LA1 La protein 1, Arabidopsis thaliana [Q93ZV7]

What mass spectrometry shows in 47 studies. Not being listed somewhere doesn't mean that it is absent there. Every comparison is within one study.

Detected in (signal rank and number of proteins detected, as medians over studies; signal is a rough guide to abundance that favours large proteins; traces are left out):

mature pollen; #390 of 3700 (1 study)
embryo; #590 of 1900 (1 study)
cell suspension culture; #1100 of 4800 (1 study)
cultured cells; #940 of 3500 (3 studies, 760 to 1100)
seedling; #1300 of 4300 (17 studies, middle half 990 to 1800)
whole plant; #1800 of 4600 (5 studies, 1100 to 3000)
root; #2100 of 5700 (6 studies, 910 to 4600)
leaf; #1900 of 3200 (4 studies, 1400 to 2200)
shoot; #2500 of 5200 (4 studies, 2000 to 3700)
rosette; #2300 of 4000 (2 studies, 1400 to 3200)
seed; #3700 of 7800 (1 study)

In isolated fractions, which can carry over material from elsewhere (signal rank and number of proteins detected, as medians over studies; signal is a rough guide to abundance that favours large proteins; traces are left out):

cell suspension culture, soluble fraction; #590 of 6000 (1 study)

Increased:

phosphate vs phosphate-starved — Arabidopsis thaliana suspension cell cultures — 2.5× (n=4)
phosphite vs phosphate-starved — Arabidopsis thaliana suspension cell cultures — 1.8× (n=4)
ciaf1-1 mutant vs wild type Col-0 — leaves of mature rosette of Arabidopsis thaliana — 1.3× (n=2)
pNHP1 line vs wild type — leaves of 28-day-old Arabidopsis thaliana plants — 2× (n=3)
pNHP2 line vs wild type — leaves of 28-day-old Arabidopsis thaliana plants — 1.5× (n=3)
rve4/6/8 mutant vs wild type, both at ZT12 — rosettes of Arabidopsis thaliana plants — 8.3× (n=4)
26 h vs 6 h after imbibition — seeds of Arabidopsis thaliana Col-0 — 6.5× (n=3)
imbibed (48 h) vs after-ripened seeds, monosomal fraction — seeds of Arabidopsis thaliana accession Col-0 — 3.7× (n=3)
imbibed (48 h) vs freshly harvested seeds, polysomal fraction — seeds of Arabidopsis thaliana accession Col-0 — 3.5× (n=3)
imbibed (48 h) vs after-ripened seeds, monosomal fraction — seeds of Arabidopsis thaliana accession Cvi-0 — 2.6× (n=3)
48 h phosphate resupply vs continued phosphate starvation — shoots of Arabidopsis thaliana seedlings — 2.1× (n=4)
proUBQ10::sfGFP-MfnG (OMY-producing) vs wild type — shoots of 14-day-old Arabidopsis thaliana seedlings grown on MS Gelzan plates — 1.6× (n=3)

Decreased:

nitrogen starvation vs control with nitrogen, in atg8 nine-gene mutant — Arabidopsis thaliana plants — 1.5× (n=4)

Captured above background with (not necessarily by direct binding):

AtGRP7 RNA-bait pull-down vs empty beads — pull-downs with beads from nucleoplasmic protein extract of Arabidopsis thaliana — 5.4× (n=4)
AtGRP7 RNA bait pull-down vs empty beads — AtGRP7 RNA-bait pull-downs from nuclear protein extract of Arabidopsis thaliana seedlings vs empty-bead pull-downs from nuclear protein extract of Arabidopsis thaliana seedlings — quantified only in AtGRP7 RNA bait (n=4)

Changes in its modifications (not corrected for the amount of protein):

K255 ubiquitination (K-ε-GG) (Q93ZV7): dexamethasone (10 µM, 6 h, VND7 induction) vs mock, in VND7-VP16-GR line — 10-day-old Arabidopsis thaliana seedlings — 1.8× higher (n=4)